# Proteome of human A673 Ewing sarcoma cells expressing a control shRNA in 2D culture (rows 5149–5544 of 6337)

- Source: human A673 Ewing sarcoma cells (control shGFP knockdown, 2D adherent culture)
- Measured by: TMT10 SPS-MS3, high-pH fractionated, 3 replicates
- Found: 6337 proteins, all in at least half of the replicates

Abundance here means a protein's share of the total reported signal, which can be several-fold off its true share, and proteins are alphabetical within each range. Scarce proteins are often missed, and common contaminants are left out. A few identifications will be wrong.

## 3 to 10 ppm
gene	name
ABHD11	sn-1-specific diacylglycerol lipase ABHD11
ABI2	Abl interactor 2
ABT1	Activator of basal transcription 1
ABTB2	Ankyrin repeat and BTB/POZ domain-containing protein 2
ACOT11	Acyl-coenzyme A thioesterase 11
ACOT8	Acyl-coenzyme A thioesterase 8
ADGRL1	Adhesion G protein-coupled receptor L1
ADO	2-aminoethanethiol dioxygenase
AKT1S1	Proline-rich AKT1 substrate 1
ALG12	Dol-P-Man:Man(7)GlcNAc(2)-PP-Dol alpha-1,6-mannosyltransferase
AMMECR1	Nuclear protein AMMECR1
AMOT	Angiomotin
ANKRD11	Ankyrin repeat domain-containing protein 11
ANKRD13A	Ankyrin repeat domain-containing protein 13A
ANKRD26	Ankyrin repeat domain-containing protein 26
ANKRD52	Serine/threonine-protein phosphatase 6 regulatory ankyrin repeat subunit C
ANXA4	Annexin A4
AP1AR	AP-1 complex-associated regulatory protein
AP3M2	AP-3 complex subunit mu-2
AP5M1	AP-5 complex subunit mu-1
ARAP1	Arf-GAP with Rho-GAP domain, ANK repeat and PH domain-containing protein 1
ARF1	ADP-ribosylation factor 1
ARHGEF6	Rho guanine nucleotide exchange factor 6
ARID4B	AT-rich interactive domain-containing protein 4B
ARMC9	LisH domain-containing protein ARMC9
AS3MT	Arsenite methyltransferase
ATAT1	Alpha-tubulin N-acetyltransferase 1
ATP11A	Phospholipid-transporting ATPase IH
ATP7B	Copper-transporting ATPase 2
ATP9A	Probable phospholipid-transporting ATPase IIA
ATP9B	Probable phospholipid-transporting ATPase IIB
AVL9	Late secretory pathway protein AVL9 homolog
B4GALT1	Beta-1,4-galactosyltransferase 1
BACH1	Transcription regulator protein BACH1
BAIAP2	BAR/IMD domain-containing adapter protein 2
BIN1	Myc box-dependent-interacting protein 1
BOD1	Biorientation of chromosomes in cell division protein 1
BORCS5	BLOC-1-related complex subunit 5
BRF1	Transcription factor IIIB 90 kDa subunit
BRMS1L	Breast cancer metastasis-suppressor 1-like protein
BRPF1	Peregrin
BSCL2	Seipin
C19orf25	UPF0449 protein C19orf25
C1orf50	Uncharacterized protein C1orf50
C2orf69	Mitochondrial protein C2orf69
CABIN1	Calcineurin-binding protein cabin-1
CACNB2	Voltage-dependent L-type calcium channel subunit beta-2
CALD1	Caldesmon
CAMK1	Calcium/calmodulin-dependent protein kinase type 1
CAMKMT	Calmodulin-lysine N-methyltransferase
CASTOR2	Cytosolic arginine sensor for mTORC1 subunit 2
CBR4	3-oxoacyl-[acyl-carrier-protein] reductase
CC2D1A	Coiled-coil and C2 domain-containing protein 1A
CCDC12	Coiled-coil domain-containing protein 12
CCDC137	Coiled-coil domain-containing protein 137
CCDC141	Coiled-coil domain-containing protein 141
CCDC43	Coiled-coil domain-containing protein 43
CCDC59	Thyroid transcription factor 1-associated protein 26
CD320	CD320 antigen
CD40	Tumor necrosis factor receptor superfamily member 5
CDAN1	Codanin-1
CDC26	Anaphase-promoting complex subunit CDC26
CDC37L1	Hsp90 co-chaperone Cdc37-like 1
CDC7	Cell division cycle 7-related protein kinase
CDK13	Cyclin-dependent kinase 13
CDK16	Cyclin-dependent kinase 16
CDK5RAP2	CDK5 regulatory subunit-associated protein 2
CENPM	Centromere protein M
CENPO	Centromere protein O
CENPX	Centromere protein X
CEP135	Centrosomal protein of 135 kDa
CEP43	Centrosomal protein 43
CEP76	Centrosomal protein of 76 kDa
CETN2	Centrin-2
CHCHD5	Coiled-coil-helix-coiled-coil-helix domain-containing protein 5
CHP1	Calcineurin B homologous protein 1
CHTF18	Chromosome transmission fidelity protein 18 homolog
CHURC1	Protein Churchill
CKMT1A	Creatine kinase U-type, mitochondrial
CLIC5	Chloride intracellular channel protein 5
CLIP1	CAP-Gly domain-containing linker protein 1
CLIP2	CAP-Gly domain-containing linker protein 2
CLN3	Battenin
CLN5	Bis(monoacylglycero)phosphate synthase CLN5
CNN2	Calponin-2
COCH	Cochlin
COL4A2	Collagen alpha-2(IV) chain
CPSF4	Cleavage and polyadenylation specificity factor subunit 4
CSNK1G2	Casein kinase I isoform gamma-2
CUSTOS	Protein CUSTOS
CYB5R4	Cytochrome b5 reductase 4
CYHR1	Cysteine and histidine-rich protein 1
CYTH2	Cytohesin-2
DCAF10	DDB1- and CUL4-associated factor 10
DCAF11	DDB1- and CUL4-associated factor 11
DESI2	Deubiquitinase DESI2
DHRS1	Dehydrogenase/reductase SDR family member 1
DHRSX	Polyprenol dehydrogenase
DMXL2	DmX-like protein 2
DNAH5	Dynein axonemal heavy chain 5
DNAJC14	DnaJ homolog subfamily C member 14
DNAJC17	DnaJ homolog subfamily C member 17
DNAJC21	DnaJ homolog subfamily C member 21
DNAJC6	Auxilin
DOCK10	Dedicator of cytokinesis protein 10
DOCK4	Dedicator of cytokinesis protein 4
DOCK6	Dedicator of cytokinesis protein 6
DPY19L3	Protein C-mannosyl-transferase DPY19L3
DTWD1	tRNA-uridine aminocarboxypropyltransferase 1
DTWD2	tRNA-uridine aminocarboxypropyltransferase 2
DXO	Decapping and exoribonuclease protein
DYNC2I2	Cytoplasmic dynein 2 intermediate chain 2
DYNC2LI1	Cytoplasmic dynein 2 light intermediate chain 1
EBAG9	Receptor-binding cancer antigen expressed on SiSo cells
EBF2	Transcription factor COE2
EEF1AKMT2	EEF1A lysine methyltransferase 2
EFCAB3	EF-hand calcium-binding domain-containing protein 3
EFNA5	Ephrin-A5
EHBP1L1	EH domain-binding protein 1-like protein 1
EIF4EBP2	Eukaryotic translation initiation factor 4E-binding protein 2
ELOVL2	Very long chain fatty acid elongase 2
EMB	Embigin
EMC10	ER membrane protein complex subunit 10
EML2	Echinoderm microtubule-associated protein-like 2
EPDR1	Mammalian ependymin-related protein 1
ERC1	ELKS/Rab6-interacting/CAST family member 1
ESRP2	Epithelial splicing regulatory protein 2
EXTL3	Exostosin-like 3
F2R	Proteinase-activated receptor 1
FAM3A	Protein FAM3A
FANCC	Fanconi anemia group C protein
FANCE	Fanconi anemia group E protein
FBLIM1	Filamin-binding LIM protein 1
FBXL12	F-box/LRR-repeat protein 12
FBXL20	F-box/LRR-repeat protein 20
FBXO17	F-box only protein 17
FBXO6	F-box only protein 6
FIP1L1	Pre-mRNA 3'-end-processing factor FIP1
FSD1	Fibronectin type III and SPRY domain-containing protein 1
FURIN	Furin
GATAD2B	Transcriptional repressor p66-beta
GGPS1	Geranylgeranyl pyrophosphate synthase
GOLGA2	Golgin subfamily A member 2
GOLPH3L	Golgi phosphoprotein 3-like
GON7	EKC/KEOPS complex subunit GON7
GPALPP1	GPALPP motifs-containing protein 1
GPR108	Protein GPR108
GPR180	Integral membrane protein GPR180
GRN	Progranulin
GRPEL2	GrpE protein homolog 2, mitochondrial
GSTP1	Glutathione S-transferase P
HACD2	Very-long-chain (3R)-3-hydroxyacyl-CoA dehydratase 2
HACL1	2-hydroxyacyl-CoA lyase 1
HAUS2	HAUS augmin-like complex subunit 2
HDDC2	5'-deoxynucleotidase HDDC2
HELZ	Probable helicase with zinc finger domain
HGH1	Protein HGH1 homolog
HIF1AN	Hypoxia-inducible factor 1-alpha inhibitor
HINT3	Adenosine 5'-monophosphoramidase HINT3
HMG20A	High mobility group protein 20A
HPCAL1	Hippocalcin-like protein 1
HSP90AA4P	Putative heat shock protein HSP 90-alpha A4
IBTK	Inhibitor of Bruton tyrosine kinase
IFI44	Interferon-induced protein 44
IFRD2	Interferon-related developmental regulator 2
IFT70A	Intraflagellar transport protein 70A
INCENP	Inner centromere protein
INO80	Chromatin-remodeling ATPase INO80
ITFG1	T-cell immunomodulatory protein
ITGA6	Integrin alpha-6
KANSL3	KAT8 regulatory NSL complex subunit 3
KDM2B	Lysine-specific demethylase 2B
KDM8	Bifunctional peptidase and arginyl-hydroxylase JMJD5
KGD4	Alpha-ketoglutarate dehydrogenase component 4
KIAA1143	Uncharacterized protein KIAA1143
KIF13A	Kinesin-like protein KIF13A
KLHL7	Kelch-like protein 7
KMT2C	Histone-lysine N-methyltransferase 2C
LACTB	Serine beta-lactamase-like protein LACTB, mitochondrial
LCMT2	tRNA wybutosine-synthesizing protein 4
LCP1	Plastin-2
LMBRD2	G-protein coupled receptor-associated protein LMBRD2
LMF1	Lipase maturation factor 1
LPCAT4	Lysophospholipid acyltransferase LPCAT4
LRCH4	Leucine-rich repeat and calponin homology domain-containing protein 4
LRFN2	Leucine-rich repeat and fibronectin type-III domain-containing protein 2
LRRC14	Leucine-rich repeat-containing protein 14
LRRC4C	Leucine-rich repeat-containing protein 4C
LYN	Tyrosine-protein kinase Lyn
LYRM7	Complex III assembly factor LYRM7
LZTR1	Leucine-zipper-like transcriptional regulator 1
MAPK13	Mitogen-activated protein kinase 13
MCAM	Cell surface glycoprotein MUC18
MCOLN1	Mucolipin-1
MCRS1	Microspherule protein 1
MDK	Midkine
MDP1	Magnesium-dependent phosphatase 1
MED28	Mediator of RNA polymerase II transcription subunit 28
MGRN1	E3 ubiquitin-protein ligase MGRN1
MIGA1	Mitoguardin 1
MIS12	Protein MIS12 homolog
MOCS3	Adenylyltransferase and sulfurtransferase MOCS3
MON1B	Vacuolar fusion protein MON1 homolog B
MOV10L1	RNA helicase Mov10l1
MRM3	rRNA methyltransferase 3, mitochondrial
MRPL42	Large ribosomal subunit protein mL42
MRPL50	Large ribosomal subunit protein mL50
MRPL54	Large ribosomal subunit protein mL54
MRPL57	Large ribosomal subunit protein mL63
MRPS16	Small ribosomal subunit protein bS16m
MT1E	Metallothionein-1E
MTNAP1	Mitochondrial nucleoid-associated protein 1
MYSM1	Deubiquitinase MYSM1
NADK	NAD kinase
NAV3	Neuron navigator 3
NBEA	Neurobeachin
NCBP3	Nuclear cap-binding protein subunit 3
NCKIPSD	NCK-interacting protein with SH3 domain
NCOA7	Nuclear receptor coactivator 7
NDUFAF3	NADH dehydrogenase [ubiquinone] 1 alpha subcomplex assembly factor 3
NEFL	Neurofilament light polypeptide
NEGR1	Neuronal growth regulator 1
NFIB	Nuclear factor 1 B-type
NGDN	Neuroguidin
NHERF1	Na(+)/H(+) exchange regulatory cofactor NHE-RF1
NKAPD1	Uncharacterized protein NKAPD1
NKIRAS2	NF-kappa-B inhibitor-interacting Ras-like protein 2
NME3	Nucleoside diphosphate kinase 3
NOL12	Nucleolar protein 12
NOTCH2	Neurogenic locus notch homolog protein 2
NPRL3	GATOR1 complex protein NPRL3
NRCAM	Neuronal cell adhesion molecule
NRDE2	Nuclear exosome regulator NRDE2
NSRP1	Nuclear speckle splicing regulatory protein 1
NUDT4	Diphosphoinositol polyphosphate phosphohydrolase 2
NUP35	Nucleoporin NUP35
OLFM1	Noelin
OPA3	Optic atrophy 3 protein
OSBPL10	Oxysterol-binding protein-related protein 10
PAAT	ATPase PAAT
PAN2	PAN2-PAN3 deadenylation complex catalytic subunit PAN2
PANK3	Pantothenate kinase 3
PAPOLG	Poly(A) polymerase gamma
PCDH10	Protocadherin-10
PCDHA2	Protocadherin alpha-2
PCDHB2	Protocadherin beta-2
PCDHGB5	Protocadherin gamma-B5
PCYOX1L	Prenylcysteine oxidase 1-like
PDGFRB	Platelet-derived growth factor receptor beta
PDRG1	p53 and DNA damage-regulated protein 1
PEX13	Peroxisomal membrane protein PEX13
PFKFB4	6-phosphofructo-2-kinase/fructose-2,6-bisphosphatase 4
PGK2	Phosphoglycerate kinase 2
PGPEP1	Pyroglutamyl-peptidase 1
PIAS4	E3 SUMO-protein ligase PIAS4
PIGX	GPI alpha-1,4-mannosyltransferase I, stabilizing subunit
PIP4K2B	Phosphatidylinositol 5-phosphate 4-kinase type-2 beta
PITPNC1	Cytoplasmic phosphatidylinositol transfer protein 1
PKLR	Pyruvate kinase PKLR
PML	Protein PML
PNPLA7	Patatin-like phospholipase domain-containing protein 7
POLR2I	DNA-directed RNA polymerase II subunit RPB9
POLR3D	DNA-directed RNA polymerase III subunit RPC4
POMGNT2	Protein O-linked-mannose beta-1,4-N-acetylglucosaminyltransferase 2
POMP	Proteasome maturation protein
POMT1	Protein O-mannosyl-transferase 1
POMT2	Protein O-mannosyl-transferase 2
PPOX	Protoporphyrinogen oxidase
PPP1R1A	Protein phosphatase 1 regulatory subunit 1A
PRCC	Proline-rich protein PRCC
PRMT9	Protein arginine N-methyltransferase 9
PRRT4	Proline-rich transmembrane protein 4
PTOV1	Prostate tumor-overexpressed gene 1 protein
PUS10	tRNA pseudouridine synthase Pus10
PXN	Paxillin
Q6ZSR9	Uncharacterized protein FLJ45252
QPCTL	Glutaminyl-peptide cyclotransferase-like protein
RAPH1	Ras-associated and pleckstrin homology domains-containing protein 1
RBL1	Retinoblastoma-like protein 1
RBM6	RNA-binding protein 6
RBSN	Rabenosyn-5
RCE1	CAAX prenyl protease 2
RECQL4	ATP-dependent DNA helicase Q4
RELL1	RELT-like protein 1
RHOQ	Rho-related GTP-binding protein RhoQ
RNASEH2C	Ribonuclease H2 subunit C
RNF123	E3 ubiquitin-protein ligase RNF123
RRN3	RNA polymerase I-specific transcription initiation factor RRN3
RWDD2B	RWD domain-containing protein 2B
RXYLT1	Ribitol-5-phosphate xylosyltransferase 1
SAMHD1	Deoxynucleoside triphosphate triphosphohydrolase SAMHD1
SAP30	Histone deacetylase complex subunit SAP30
SARAF	Store-operated calcium entry-associated regulatory factor
SCAPER	S phase cyclin A-associated protein in the endoplasmic reticulum
SCOC	Short coiled-coil protein
SENP1	Sentrin-specific protease 1
SERINC3	Serine incorporator 3
SERPINB6	Serpin B6
SETMAR	Histone-lysine N-methyltransferase SETMAR
SHTN1	Shootin-1
SIL1	Nucleotide exchange factor SIL1
SIPA1	Signal-induced proliferation-associated protein 1
SIRT2	NAD-dependent protein deacetylase sirtuin-2
SIRT6	NAD-dependent protein deacylase sirtuin-6
SLAIN2	SLAIN motif-containing protein 2
SLC11A2	Natural resistance-associated macrophage protein 2
SLC16A10	Monocarboxylate transporter 10
SLC25A27	Mitochondrial uncoupling protein 4
SLC25A29	Mitochondrial basic amino acids transporter
SLC25A33	Solute carrier family 25 member 33
SLC25A40	Mitochondrial glutathione transporter SLC25A40
SLC25A46	Mitochondrial outer membrane protein SLC25A46
SLC35A1	CMP-sialic acid transporter
SLC41A3	Solute carrier family 41 member 3
SLC6A15	Sodium-dependent neutral amino acid transporter B(0)AT2
SLC7A2	Cationic amino acid transporter 2
SLC7A6	Y+L amino acid transporter 2
SMAD3	Mothers against decapentaplegic homolog 3
SMAP1	Stromal membrane-associated protein 1
SMARCD2	SWI/SNF-related matrix-associated actin-dependent regulator of chromatin subfamily D member 2
SNX13	Sorting nexin-13
SNX4	Sorting nexin-4
SPRED2	Sprouty-related, EVH1 domain-containing protein 2
SQSTM1	Sequestosome-1
STAG2	Cohesin subunit SA-2
STK17B	Serine/threonine-protein kinase 17B
STK24	Serine/threonine-protein kinase 24
STXBP1	Syntaxin-binding protein 1
SURF2	Surfeit locus protein 2
SYNGR1	Synaptogyrin-1
SYNJ2	Synaptojanin-2
TAF5L	TAF5-like RNA polymerase II p300/CBP-associated factor-associated factor 65 kDa subunit 5L
TBC1D20	TBC1 domain family member 20
TCF20	Transcription factor 20
TEAD4	Transcriptional enhancer factor TEF-3
TERF1	Telomeric repeat-binding factor 1
TEX2	Testis-expressed protein 2
TGFBRAP1	Transforming growth factor-beta receptor-associated protein 1
TIFA	TRAF-interacting protein with FHA domain-containing protein A
TIMP1	Metalloproteinase inhibitor 1
TLCD3A	TLC domain-containing protein 3A
TMEFF1	Tomoregulin-1
TMEM231	Transmembrane protein 231
TMEM260	Protein O-mannosyl-transferase TMEM260
TMEM94	Transmembrane protein 94
TMLHE	Trimethyllysine dioxygenase, mitochondrial
TMPPE	Transmembrane protein with metallophosphoesterase domain
TONSL	Tonsoku-like protein
TOR3A	Torsin-3A
TP53BP2	Apoptosis-stimulating of p53 protein 2
TRAF3	TNF receptor-associated factor 3
TRAFD1	TRAF-type zinc finger domain-containing protein 1
TRAPPC10	Trafficking protein particle complex subunit 10
TRNAU1AP	tRNA selenocysteine 1-associated protein 1
TSEN34	tRNA-splicing endonuclease subunit Sen34
TSPAN11	Tetraspanin-11
TSPAN8	Tetraspanin-8
TSPAN9	Tetraspanin-9
TTC33	Tetratricopeptide repeat protein 33
TTC9C	Tetratricopeptide repeat protein 9C
TTLL5	Tubulin polyglutamylase TTLL5
TTYH2	Protein tweety homolog 2
TWNK	Twinkle mtDNA helicase
UACA	Uveal autoantigen with coiled-coil domains and ankyrin repeats
UBE2A	Ubiquitin-conjugating enzyme E2 A
UBIAD1	UbiA prenyltransferase domain-containing protein 1
UBQLN4	Ubiquilin-4
UBTD2	Ubiquitin domain-containing protein 2
UBXN6	UBX domain-containing protein 6
UBXN8	UBX domain-containing protein 8
ULBP2	UL16-binding protein 2
UPF3B	Regulator of nonsense transcripts 3B
UQCC2	Ubiquinol-cytochrome c reductase complex assembly factor 2
USP28	Ubiquitin carboxyl-terminal hydrolase 28
USP37	Ubiquitin carboxyl-terminal hydrolase 37
USP6	Ubiquitin carboxyl-terminal hydrolase 6
VAV2	Guanine nucleotide exchange factor VAV2
WASL	Actin nucleation-promoting factor WASL
WBP4	WW domain-binding protein 4
WDFY3	WD repeat and FYVE domain-containing protein 3
WDR37	WD repeat-containing protein 37
XPNPEP3	Xaa-Pro aminopeptidase 3
ZCRB1	Zinc finger CCHC-type and RNA-binding motif-containing protein 1
ZDHHC18	Palmitoyltransferase ZDHHC18
ZDHHC21	Palmitoyltransferase ZDHHC21
ZFYVE26	Zinc finger FYVE domain-containing protein 26
ZMYND11	Zinc finger MYND domain-containing protein 11
ZNF12	Zinc finger protein 12
ZNF138	Zinc finger protein 138
ZNF143	Zinc finger protein 143
ZNF146	Zinc finger protein OZF
ZNF428	Zinc finger protein 428
ZNF574	Zinc finger protein 574
ZNF644	Zinc finger protein 644
ZNF664	Zinc finger protein 664
ZNF831	Zinc finger protein 831